Toxoplasma gondii TGGT1_267430 (DnaJ domain-containing protein)

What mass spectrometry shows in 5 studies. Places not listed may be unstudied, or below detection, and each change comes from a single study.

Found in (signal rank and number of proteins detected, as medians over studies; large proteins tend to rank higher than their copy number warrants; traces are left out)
* tachyzoites — rank 850 of 4400 (3 studies, 540 to 910)
* cultured cells — rank 800 of 2600 (1 study)

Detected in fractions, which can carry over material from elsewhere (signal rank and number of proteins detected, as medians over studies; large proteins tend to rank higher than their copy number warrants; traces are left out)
* tachyzoites, cytoskeleton — rank 260 of 980 (1 study)